## Metabolite changes in growth medium after 24 hours of conditioning by primary human pulmonary artery smooth muscle cells

Complete smooth muscle growth medium with 5% fetal bovine serum was conditioned for 24 hours by primary human pulmonary artery smooth muscle cells and compared with the same medium never exposed to cells. Metabolites that rise show what the cells release, and those that fall show what they consume. The project asks which secreted metabolites might activate HIF-1alpha under normal oxygen levels. Branched-chain alpha-keto acids, made when branched-chain amino acids are transaminated, were a focus of that question.

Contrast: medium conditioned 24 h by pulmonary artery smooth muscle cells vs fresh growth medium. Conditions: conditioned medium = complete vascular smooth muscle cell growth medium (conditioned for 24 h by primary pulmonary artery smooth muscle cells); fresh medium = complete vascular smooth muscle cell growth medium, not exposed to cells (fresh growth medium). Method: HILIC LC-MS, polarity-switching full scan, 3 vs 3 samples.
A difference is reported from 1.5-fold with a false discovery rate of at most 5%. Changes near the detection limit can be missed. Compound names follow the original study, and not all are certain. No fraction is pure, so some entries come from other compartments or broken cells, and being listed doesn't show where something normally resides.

Of 141 compounds tested, 25 were higher and 15 lower in “conditioned medium” than in “fresh medium”.

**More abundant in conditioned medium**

| metabolite | fold | same direction in |
| --- | --- | --- |
| 1-Methylnicotinamide | 690× | 3/3 |
| Phosphocholine | 44× | 3/3 |
| N-Carbamoyl-beta-alanine | 34× | 3/3 |
| Guanine | 14× | 3/3 |
| Aconitic acid | 14× | 3/3 |
| Citric acid or Isocitric acid | 13× | 3/3 |
| Lactic acid | 6.9× | 3/3 |
| Ribothymidine | 5.5× | 3/3 |
| Pterin | 5.1× | 3/3 |
| 1-Methyladenosine | 3.8× | 3/3 |
| Alanine | 3.5× | 3/3 |
| Glutamic acid | 2.9× | 3/3 |
| Inosine | 2.4× | 3/3 |
| Adenosine | 2.3× | 3/3 |
| 2-Hydroxyglutaric acid | 2.2× | 3/3 |
| Guanidinoacetic acid | 2× | 3/3 |
| beta-Alanine | 1.9× | 3/3 |
| 2-Oxoglutaric acid | 1.7× | 3/3 |
| Malic acid | 1.7× | 3/3 |
| Fumaric acid or Maleic acid | 1.7× | 3/3 |
| NMMA | 1.7× | 3/3 |
| ADMA | 1.5× | 3/3 |

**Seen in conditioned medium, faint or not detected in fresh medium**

| metabolite | replicates detected |
| --- | --- |
| 3-Methyl-2-oxovaleric acid or 4-Methyl-2-oxovaleric acid | 3/3 |
| 2-Oxoisovaleric acid | 3/3 |
| Butyric acid | 3/3 |

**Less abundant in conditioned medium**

| name | fold | same direction in |
| --- | --- | --- |
| 2'-Deoxycytidine | 26× | 3/3 |
| LPC 18:2 | 6.2× | 3/3 |
| LPC 20:4 | 5× | 3/3 |
| Cytidine | 3.5× | 3/3 |
| Aspartic acid | 3.3× | 3/3 |
| Nicotinic acid | 2.6× | 3/3 |
| LPC 18:0 | 2.5× | 3/3 |
| CAR 18:1 | 2.4× | 3/3 |
| Hypoxanthine | 2.3× | 3/3 |
| LPC 16:0 | 1.8× | 3/3 |
| Uracil | 1.7× | 3/3 |
| Hexose | 1.6× | 3/3 |
| Eicosapentaenoic acid | 1.5× | 3/3 |

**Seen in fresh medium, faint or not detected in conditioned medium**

| compound | replicates detected |
| --- | --- |
| Adenine | 3/3 |
| LPC 22:6 | 3/3 |

The cells released lactate, alanine, glutamate and several TCA intermediates, including citrate/isocitrate, aconitate, malate, fumarate and 2-oxoglutarate. Two branched-chain keto acids were detected only after conditioning: 3-methyl-2-oxovaleric or 4-methyl-2-oxovaleric acid, and 2-oxoisovaleric acid. Lysophosphatidylcholines, hexose, aspartate and the pyrimidine nucleosides 2'-deoxycytidine and cytidine fell as the cells took them up, while the purine nucleosides inosine and adenosine rose. The very large rise in 1-methylnicotinamide, a product of nicotinamide N-methyltransferase, partly reflects its near-background level in fresh medium.